**Rosmarinic acid**

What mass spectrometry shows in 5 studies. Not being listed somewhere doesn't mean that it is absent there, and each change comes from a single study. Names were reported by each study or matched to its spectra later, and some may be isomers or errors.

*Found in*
- urine (Homo sapiens) [2 studies]
- fruit (Eriobotrya japonica) [1 study]
- blood serum (Homo sapiens) [1 study]
- feces (Homo sapiens) [1 study]

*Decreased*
- white-fleshed vs orange-fleshed cultivars — fruit flesh of loquat cultivars — 1.9x (n=7)
- last week before death vs more than 12 weeks before death — urine of patients with lung cancer — 3.9x (n=26)
- 2 weeks before death vs more than 12 weeks before death — urine of patients with lung cancer — 2.5x (n=18)